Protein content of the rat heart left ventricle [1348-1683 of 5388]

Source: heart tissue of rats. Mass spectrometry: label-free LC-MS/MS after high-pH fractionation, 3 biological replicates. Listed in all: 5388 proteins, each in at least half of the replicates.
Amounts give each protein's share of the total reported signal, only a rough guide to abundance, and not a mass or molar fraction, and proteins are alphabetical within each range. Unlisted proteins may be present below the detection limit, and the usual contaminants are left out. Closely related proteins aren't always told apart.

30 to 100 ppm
"SEPT10", septin 9
"SEPT9", septin 8
Aak1, AP2 associated kinase 1
Aamdc, adipogenesis associated, Mth938 domain containing
Abcb10, ATP-binding cassette, subfamily B (MDR/TAP), member 10
Abcf1, ATP-binding cassette, subfamily F (GCN20), member 1
Abhd14b, Putative protein-lysine deacylase ABHD14B
Abhd16a, abhydrolase domain containing 16A
Acaa1b, acetyl-CoA acyltransferase 1
Acly, ATP citrate lyase
Ada, Adenosine deaminase
Add3, Gamma-adducin
Ago2, argonaute RISC catalytic component 2
Agpat3, 1-acylglycerol-3-phosphate O-acyltransferase 3
Agrn, agrin
Aifm2, apoptosis-inducing factor, mitochondrion-associated 2
Akap12, A-kinase anchor protein 12
Akap9, A kinase (PRKA) anchor protein 9
Alpk3, alpha-kinase 3
Ampd3, adenosine monophosphate deaminase 3
Anp32b, Acidic leucine-rich nuclear phosphoprotein 32 family member B
Anxa7, annexin A7
Ap3b1, adaptor-related protein complex 3, beta 1 subunit
Apob, apolipoprotein B
Aqp1, Aquaporin-1
Arhgap31, Rho GTPase activating protein 31
Arhgdib, Rho, GDP dissociation inhibitor (GDI) beta
Arl3, ADP-ribosylation factor-like 3
Armc1, armadillo repeat containing 1
Arpc5l, actin related protein 2/3 complex, subunit 5-like
Ash1l, ash1 (absent, small, or homeotic)-like (Drosophila)
Atox1, antioxidant 1 copper chaperone
Atp1b3, Sodium/potassium-transporting ATPase subunit beta-3
Atp5g1, ATP synthase, H+ transporting, mitochondrial Fo complex, subunit C1 (subunit 9)
Atp6v1e1, ATPase, H+ transporting, lysosomal V1 subunit E1
Atp6v1h, ATPase, H+ transporting, lysosomal V1 subunit H
B2m, Beta-2-microglobulin
Bag6, BCL2-associated athanogene 6
Bola3, bolA family member 3
Btf3, basic transcription factor 3
Btf3l4, basic transcription factor 3-like 4
C4a, complement component 4A (Rodgers blood group)
C7, complement component 7
Cab39, calcium binding protein 39
Cacybp, Calcyclin-binding protein
Cald1, caldesmon 1
Camk2g, Calcium/calmodulin-dependent protein kinase type II subunit gamma
Caprin1, cell cycle associated protein 1
Cars2, cysteinyl-tRNA synthetase 2, mitochondrial
Cav2, caveolin 2
Ccdc47, PAT complex subunit CCDC47
Ccdc58, coiled-coil domain containing 58
Cd59, CD59 glycoprotein
Cdnf, Cerebral dopamine neurotrophic factor
Cdv3, Protein CDV3 homolog
Cep192, SEH1-like (S. cerevisiae
Chd4, chromodomain helicase DNA binding protein 4
Clasp1, cytoplasmic linker associated protein 1
Clic5, chloride intracellular channel 5
Cnbp, CCHC-type zinc finger, nucleic acid binding protein
Cnn3, calponin 3, acidic
Coa3, cytochrome C oxidase assembly factor 3
Coasy, CoA synthase
Cobll1, cordon-bleu WH2 repeat protein-like 1
Col18a1, collagen, type XVIII, alpha 1
Col6a2, collagen, type VI, alpha 2
Cops7a, COP9 signalosome subunit 7A
Coq10a, coenzyme Q10 homolog A (S. cerevisiae)
Crip1, Cysteine-rich protein 1
Ctps1, CTP synthase 1
Cttn, cortactin
Cul3, cullin 3
Cyfip1, cytoplasmic FMR1 interacting protein 1
Dbnl, Drebrin-like protein
Dcps, decapping enzyme, scavenger
Dcxr, dicarbonyl L-xylulose reductase
Ddhd1, DDHD domain containing 1
Ddx6, DEAD (Asp-Glu-Ala-Asp) box helicase 6
Dennd4b, DENN/MADD domain containing 4B
Dhx15, putative pre-mRNA-splicing factor ATP-dependent RNA helicase DHX15-like
Dhx9, DEAH (Asp-Glu-Ala-His) box helicase 9
Dip2c, DIP2 disco-interacting protein 2 homolog C (Drosophila)
Dlg1, discs, large homolog 1 (Drosophila)
Dnajb4, DnaJ (Hsp40) homolog, subfamily B, member 4
Dnajc11, DnaJ (Hsp40) homolog, subfamily C, member 11
Dnajc19, DnaJ (Hsp40) homolog, subfamily C, member 19
Dpp4, dipeptidylpeptidase 4
Dpp7, Dipeptidyl peptidase 2
Dsg2, desmoglein 2
Dync1li2, Cytoplasmic dynein 1 light intermediate chain 2
Dynll1, Dynein light chain 1, cytoplasmic
Ecsit, Evolutionarily conserved signaling intermediate in Toll pathway, mitochondrial
Eftud2, elongation factor Tu GTP binding domain containing 2
Eif1, eukaryotic translation initiation factor 1
Eif3d, Eukaryotic translation initiation factor 3 subunit D
Eif3i, eukaryotic translation initiation factor 3, subunit I
Eif3m, eukaryotic translation initiation factor 3, subunit M
Eif4b, eukaryotic translation initiation factor 4B
Eif4h, eukaryotic translation initiation factor 4H
Eif5b, eukaryotic translation initiation factor 5B
Elavl1, ELAV-like protein 1
Emc1, ER membrane protein complex subunit 1
ENSRNOG00000039562, Guanine nucleotide-binding protein subunit gamma
ENSRNOG00000045555, reactive oxygen species modulator 1
ENSRNOG00000046269, nuclear migration protein nudC-like
ENSRNOG00000046585, Protein Chmp4b
ENSRNOG00000050626, ubiquitin-conjugating enzyme E2N
Eps15l1, epidermal growth factor receptor pathway substrate 15-like 1
Erc1, ELKS/RAB6-interacting/CAST family member 1
Ethe1, ethylmalonic encephalopathy 1
F13a1, coagulation factor XIII, A1 polypeptide
Fam114a2, family with sequence similarity 114, member A2
Fam49b, family with sequence similarity 49, member B
Fbln5, fibulin 5
Fdxr, ferredoxin reductase
Fgf1, fibroblast growth factor 1 (acidic)
Flad1, flavin adenine dinucleotide synthetase 1
Fn1, fibronectin 1
Fnbp1, formin binding protein 1
Fndc10, Fibronectin type III domain-containing protein 10
Fry, furry homolog (Drosophila)
Fth1, ferritin, heavy polypeptide 1
Fubp1, far upstream element (FUSE) binding protein 1
Fundc2, FUN14 domain containing 2
Gbp2, guanylate binding protein 2, interferon-inducible
Gcsh, Glycine cleavage system H protein, mitochondrial
Ghitm, growth hormone inducible transmembrane protein
Gk, glycerol kinase
Glul, glutamate-ammonia ligase
Gmfb, glia maturation factor, beta
Golga4, golgin A4
Gps1, G protein pathway suppressor 1
Grb2, growth factor receptor bound protein 2
Gss, Glutathione synthetase
Gstm1, glutathione S-transferase mu 1
Gtf3c4, general transcription factor IIIC, polypeptide 4
Hars2, histidyl-tRNA synthetase 2, mitochondrial
Hbs1l, HBS1-like protein
Hddc3, HD domain containing 3
Hectd1, HECT domain containing E3 ubiquitin protein ligase 1
Hip1, huntingtin interacting protein 1
Hmbs, hydroxymethylbilane synthase
Hmgb2, High mobility group protein B2
Hmox2, Heme oxygenase 2
Hnrnpf, Heterogeneous nuclear ribonucleoprotein F
Hnrnpul2, heterogeneous nuclear ribonucleoprotein U-like 2
Hspb3, heat shock protein B3
Hyi, hydroxypyruvate isomerase
Ikbkap, inhibitor of kappa light polypeptide gene enhancer in B-cells, kinase complex-associated protein
Ilf3, interleukin enhancer binding factor 3
Inpp1, inositol polyphosphate-1-phosphatase
Isca2, iron-sulfur cluster assembly 2
Itga1, integrin, alpha 1
Itgb1bp2, integrin beta 1 binding protein 2
Khsrp, KH-type splicing regulatory protein
Klc1, Kinesin light chain 1
Klhl31, kelch-like family member 31
Lamp1, lysosomal-associated membrane protein 1
Lamtor1, late endosomal/lysosomal adaptor, MAPK and MTOR activator 1
Lamtor3, late endosomal/lysosomal adaptor, MAPK and MTOR activator 3
Lancl1, LanC lantibiotic synthetase component C-like 1 (bacterial)
Lars, leucyl-tRNA synthetase
Lcp1, lymphocyte cytosolic protein 1
Lgalsl, lectin, galactoside-binding-like
LOC297568, alpha-1-inhibitor III
LOC683007, melanoma inhibitory activity family, member 3
Lrp1, Prolow-density lipoprotein receptor-related protein 1
Lrrc47, leucine rich repeat containing 47
Lrrc59, Leucine-rich repeat-containing protein 59
Lzic, leucine zipper and CTNNBIP1 domain containing
Man2c1, mannosidase, alpha, class 2C, member 1
Manf, mesencephalic astrocyte-derived neurotrophic factor
Maob, Amine oxidase [flavin-containing] B
Map1lc3a, Microtubule-associated protein 1 light chain 3 alpha
Mapk3, mitogen activated protein kinase 3
Mapkapk2, mitogen-activated protein kinase-activated protein kinase 2
Mapre1, microtubule-associated protein, RP/EB family, member 1
Mapre3, Microtubule-associated protein RP/EB family member 3
Marcks, myristoylated alanine rich protein kinase C substrate
Mdp1, magnesium-dependent phosphatase 1
Metap2, methionyl aminopeptidase 2
Mff, mitochondrial fission factor
Mipep, mitochondrial intermediate peptidase
Mmab, methylmalonic aciduria (cobalamin deficiency) cblB type
Mpp7, MAGUK p55 subfamily member 7
Mrpl10, Large ribosomal subunit protein uL10m
mrpl11, mitochondrial ribosomal protein L11
Mrpl13, mitochondrial ribosomal protein L13
Mrpl15, mitochondrial ribosomal protein L15
Mrpl2, Large ribosomal subunit protein uL2m
Mrpl22, mitochondrial ribosomal protein L22
Mrpl24, Large ribosomal subunit protein uL24m
Mrpl3, mitochondrial ribosomal protein L3
Mrpl38, Large ribosomal subunit protein mL38
Mrpl39, mitochondrial ribosomal protein L39
Mrpl4, mitochondrial ribosomal protein L4
Mrpl41, mitochondrial ribosomal protein L41
Mrpl44, mitochondrial ribosomal protein L44
Mrpl45, mitochondrial ribosomal protein L45
Mrpl46, Large ribosomal subunit protein mL46
Mrpl47, mitochondrial ribosomal protein L47
Mrpl50, mitochondrial ribosomal protein L50
Mrpl53, mitochondrial ribosomal protein L53
mrpl9, mitochondrial ribosomal protein L9
Mrps2, mitochondrial ribosomal protein S2
Mrps23, mitochondrial ribosomal protein S23
Mrps30, mitochondrial ribosomal protein S30
Mrps34, mitochondrial ribosomal protein S34
Mrps5, mitochondrial ribosomal protein S5
Mrps7, Small ribosomal subunit protein uS7m
Mrps9, mitochondrial ribosomal protein S9
Mt-nd1, NADH-ubiquinone oxidoreductase chain 1
Mtm1, Myotubularin
Myh3, myosin, heavy chain 3, skeletal muscle, embryonic
Myh9l1, myosin-9-like
Myom3, myomesin 3
Naa15, N(alpha)-acetyltransferase 15, NatA auxiliary subunit
Naprt, nicotinate phosphoribosyltransferase domain containing 1
Naxd, carbohydrate kinase domain containing
Ndufaf1, NADH dehydrogenase (ubiquinone) complex I, assembly factor 1
Ndufaf3, NADH dehydrogenase [ubiquinone] 1 alpha subcomplex assembly factor 3
Ndufaf6, NADH dehydrogenase (ubiquinone) complex I, assembly factor 6
Nid2, Nidogen-2
Nln, neurolysin (metallopeptidase M3 family)
Nmt1, Glycylpeptide N-tetradecanoyltransferase 1
Nomo1, nodal modulator 1
Npepl1, aminopeptidase-like 1
Nploc4, nuclear protein localization 4 homolog (S. cerevisiae)
Nrdc, nardilysin 1
Nt5c2, 5-nucleotidase, cytosolic II
Nudt2, Bis(5'-nucleosyl)-tetraphosphatase [asymmetrical]
Nudt8, nudix (nucleoside diphosphate linked moiety X)-type motif 8
Nup98, Nuclear pore complex protein Nup98-Nup96
Orm1, orosomucoid 1
Oxa1l, oxidase (cytochrome c) assembly 1-like
Pacsin3, protein kinase C and casein kinase substrate in neurons 3
Palmd, palmdelphin
Pdlim3, PDZ and LIM domain 3
Pfas, phosphoribosylformylglycinamidine synthase
Pfdn5, prefoldin subunit 5
Pgrmc2, Membrane-associated progesterone receptor component 2
Phka1, phosphorylase kinase, alpha 1
Phospho1, phosphatase, orphan 1
Picalm, phosphatidylinositol binding clathrin assembly protein
Pin1, similar to PIN1-like protein
Plin2, perilipin 2
Plxnb2, plexin B2
Ppat, Amidophosphoribosyltransferase
Ppm1b, protein phosphatase, Mg2+/Mn2+ dependent, 1B
Ppm1f, Protein phosphatase 1F
Ppp3ca, Protein phosphatase 3 catalytic subunit alpha
Ppp3r1, protein phosphatase 3, regulatory subunit B, alpha
Prkab1, 5'-AMP-activated protein kinase subunit beta-1
Prpf8, pre-mRNA processing factor 8
Prune1, Exopolyphosphatase PRUNE1
Psmd8, proteasome (prosome, macropain) 26S subunit, non-ATPase, 8
Ptbp1, polypyrimidine tract binding protein 1
Ptpa, protein phosphatase 2A activator, regulatory subunit 4
Pxn, paxillin
Rab11fip5, RAB11 family interacting protein 5 (class I)
Rab18, RAB18, member RAS oncogene family
Ranbp1, similar to hypothetical protein A
Rbmx, RNA binding motif protein, X-linked
Rcn1, reticulocalbin 1, EF-hand calcium binding domain
RGD1560633, similar to 60S ribosomal protein L27a
RGD1561252, similar to Ubiquitin carboxyl-terminal hydrolase isozyme L3 (Ubiquitin thiolesterase L3)
RGD1564420, similar to Hypothetical protein MGC31278
Rhog, ras homolog family member G
Rhot1, ras homolog family member T1
Rnf114, ring finger protein 114
Rock1, Rho-associated coiled-coil containing protein kinase 1
Rpl22, ribosomal protein L22
Rps15, Small ribosomal subunit protein uS19
Rps23, ribosomal protein S23
RT1-CE16, RT1 class I, locus CE16
Ruvbl1, RuvB-like AAA ATPase 1
Ruvbl2, RuvB-like AAA ATPase 2
Sacs, sacsin molecular chaperone
Sar1b, Small COPII coat GTPase SAR1B
Scamp1, secretory carrier membrane protein 1
Scamp3, secretory carrier membrane protein 3
Scpep1, serine carboxypeptidase 1
Sdr39u1, short chain dehydrogenase/reductase family 39U, member 1
Sec22b, Vesicle-trafficking protein SEC22b
Sec24c, SEC24 family member C
Serhl2, serine hydrolase-like 2
Serpind1, Heparin cofactor 2
Serpinf1, serpin peptidase inhibitor, clade F (alpha-2 antiplasmin, pigment epithelium derived factor), member 1
Sf3b1, splicing factor 3b, subunit 1
Sh3glb2, SH3-domain GRB2-like endophilin B2
Sirt2, sirtuin 2
Sirt3, sirtuin 3
Skp1, S-phase kinase-associated protein 1
Slc25a22, Mitochondrial glutamate carrier 1
Slk, STE20-like kinase
Smyd2, N-lysine methyltransferase SMYD2
Snrnp200, U5 small nuclear ribonucleoprotein 200 kDa helicase
Snrpd2, small nuclear ribonucleoprotein D2 polypeptide
Spr, Sepiapterin reductase
Sri, sorcin
Srsf1, serine/arginine-rich splicing factor 1
Srsf7, serine/arginine-rich splicing factor 7
Ssb, Sjogren syndrome antigen B
Stk39, serine threonine kinase 39
Strn3, striatin, calmodulin binding protein 3
Stxbp3, syntaxin binding protein 3
Sugt1, SGT1, suppressor of G2 allele of SKP1 (S. cerevisiae)
Supv3l1, suppressor of var1, 3-like 1 (S. cerevisiae)
Syncrip, Heterogeneous nuclear ribonucleoprotein Q
Synpo2, synaptopodin 2
Tars1, Threonine--tRNA ligase 1, cytoplasmic
Tbc1d4, TBC1 domain family, member 4
Tfam, Transcription factor A, mitochondrial
Them6, Protein THEM6
Timm10, Mitochondrial import inner membrane translocase subunit Tim10
Tmx2, Thioredoxin-related transmembrane protein 2
Tnpo1, transportin 1
Trak1, trafficking protein, kinesin binding 1
Trim25, tripartite motif-containing 25
Trim54, Tripartite motif-containing protein 54
Tsfm, Elongation factor Ts, mitochondrial
Txndc17, thioredoxin domain containing 17
Txndc5, thioredoxin domain containing 5 (endoplasmic reticulum)
Uba6, ubiquitin-like modifier activating enzyme 6
Ube2d3, Ubiquitin-conjugating enzyme E2 D3
Ubxn1, UBX domain protein 1
Ufd1l, ubiquitin fusion degradation 1 like (yeast)
Ufm1, ubiquitin-fold modifier 1
Upp1, uridine phosphorylase 1
Usp15, ubiquitin specific peptidase 15
Usp47, ubiquitin specific peptidase 47
Usp7, ubiquitin specific peptidase 7 (herpes virus-associated)
Vps13a, vacuolar protein sorting 13 homolog A (S. cerevisiae)
Vps26a, vacuolar protein sorting 26 homolog A (S. pombe)
Vps36, vacuolar protein sorting 36 homolog (S. cerevisiae)
Vps45, Vacuolar protein sorting-associated protein 45